Rat kidney cortex metabolites in severe streptozotocin diabetes versus non-diabetic controls

Rats given streptozotocin lose their pancreatic beta cells and develop insulin-deficient diabetes. Here diabetic rats received only a small daily dose of long-acting insulin, so blood glucose stayed above 28 mM, and their kidney cortex was compared with that of vehicle-injected controls. Metabolites were measured by targeted GC-MS after chemical derivatization.

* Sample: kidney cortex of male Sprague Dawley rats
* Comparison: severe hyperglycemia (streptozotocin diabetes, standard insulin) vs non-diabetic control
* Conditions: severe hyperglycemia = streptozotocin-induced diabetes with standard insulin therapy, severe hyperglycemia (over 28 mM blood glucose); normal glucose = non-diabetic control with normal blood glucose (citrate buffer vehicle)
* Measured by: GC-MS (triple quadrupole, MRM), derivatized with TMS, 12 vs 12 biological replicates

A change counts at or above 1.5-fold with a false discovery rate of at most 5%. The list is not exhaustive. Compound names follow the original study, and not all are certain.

Of 200 compounds tested, 29 were higher and 22 lower in “severe hyperglycemia” than in “normal glucose”.

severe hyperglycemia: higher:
* 2-Oxoglutaric acid: 5.4-fold, 8/10 agree
* Ascorbic acid: 4.9-fold, 12/12 agree
* Fructose: 4.8-fold, 12/12 agree
* 3-Hydroxyisobutyric acid: 4.4-fold, 12/12 agree
* 2-Hydroxybutyric acid: 4.1-fold, 12/12 agree
* N-Acetylornithine: 4-fold, 11/12 agree
* Glucosamine: 3.8-fold, 12/12 agree
* Indole-3-acetic acid: 3.4-fold, 12/12 agree
* Fructose 1-phosphate: 3.1-fold, 12/12 agree
* Sorbitol: 2.7-fold, 12/12 agree
* Galactitol: 2.7-fold, 12/12 agree
* Gluconic acid: 2.7-fold, 12/12 agree
* Glucose 6-phosphate: 2.5-fold, 11/12 agree
* Spermidine: 2.3-fold, 12/12 agree
* Lathosterol: 2.1-fold, 12/12 agree
* Pyridoxamine: 2.1-fold, 11/12 agree
* Glyceraldehyde 3-phosphate: 2-fold, 11/12 agree
* Glucaric acid: 2-fold, 12/12 agree
* N-Acetylglutamine: 2-fold, 12/12 agree
* GABA: 2-fold, 12/12 agree
* 2-Hydroxyisovaleric acid: 1.9-fold, 12/12 agree
* 3-Hydroxyisovaleric acid: 1.9-fold, 12/12 agree
* Arabinose: 1.9-fold, 12/12 agree
* Isocitric acid: 1.9-fold, 12/12 agree
* 3-Phenyllactic acid: 1.8-fold, 10/12 agree
* Dihydroxyacetone: 1.8-fold, 11/12 agree
* Citric acid: 1.6-fold, 12/12 agree
* 2-Aminopimelic acid: 1.6-fold, 12/12 agree
* 2-Methyl-3-hydroxybutyric acid: 1.5-fold, 12/12 agree

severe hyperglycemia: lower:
* 1,5-Anhydroglucitol: 36-fold, 12/12 agree
* Mesaconic acid: 3.1-fold, 12/12 agree
* Methylsuccinic acid: 2.5-fold, 12/12 agree
* Ethylmalonic acid: 2.5-fold, 12/12 agree
* 2-Aminoadipic acid: 2.3-fold, 11/12 agree
* 2-Aminooctanoic acid: 2.2-fold, 12/12 agree
* Palmitoleic acid: 2.1-fold, 12/12 agree
* Isobutyrylglycine: 2-fold, 12/12 agree
* Aconitic acid: 2-fold, 11/12 agree
* Threonine: 1.9-fold, 12/12 agree
* Thymine: 1.9-fold, 12/12 agree
* N-Acetylserine: 1.9-fold, 11/12 agree
* Hippuric acid: 1.8-fold, 12/12 agree
* 4-Hydroxyproline: 1.8-fold, 11/12 agree
* 2-Aminobutyric acid: 1.7-fold, 11/12 agree
* 5-Methoxytryptamine: 1.7-fold, 11/12 agree
* Cytosine: 1.7-fold, 11/12 agree
* Ornithine: 1.6-fold, 11/12 agree
* Hypotaurine: 1.6-fold, 12/12 agree
* Glyceric acid: 1.6-fold, 10/12 agree
* Cadaverine: 1.5-fold, 12/12 agree
* Lysine: 1.5-fold, 12/12 agree

The TCA cycle intermediates 2-oxoglutarate, isocitrate and citrate are all higher in the diabetic cortex. So are glucose-derived sugars and polyols such as sorbitol, galactitol, fructose and gluconate. 1,5-Anhydroglucitol drops about 36-fold, a known consequence of glucose competing with it for tubular reabsorption; some of these shifts may reflect blood and filtrate within the tissue.